# F4F15.90, ARM repeat superfamily protein in Arabidopsis thaliana

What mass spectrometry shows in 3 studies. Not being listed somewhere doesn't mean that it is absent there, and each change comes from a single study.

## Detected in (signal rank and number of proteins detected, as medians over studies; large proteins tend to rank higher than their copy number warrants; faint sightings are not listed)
mature pollen: no. 1200 of 3700 (1 study)
whole plant: no. 2700 of 10000 (1 study)
seedling: no. 4500 of 6800 (1 study)